**A0A287X1D2 Uncharacterized protein in Hordeum vulgare**

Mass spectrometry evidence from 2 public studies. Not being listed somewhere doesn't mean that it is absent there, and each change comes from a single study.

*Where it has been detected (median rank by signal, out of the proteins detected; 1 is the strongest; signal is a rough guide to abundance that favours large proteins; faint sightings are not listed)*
- root | #100 of 1900 (1 study)
- shoot | #910 of 1800 (1 study)
- root tip | #2200 of 3900 (1 study)

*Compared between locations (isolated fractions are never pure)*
- shoot vs root, untreated, in Hordeum vulgare: 9.6-fold lower (n=3)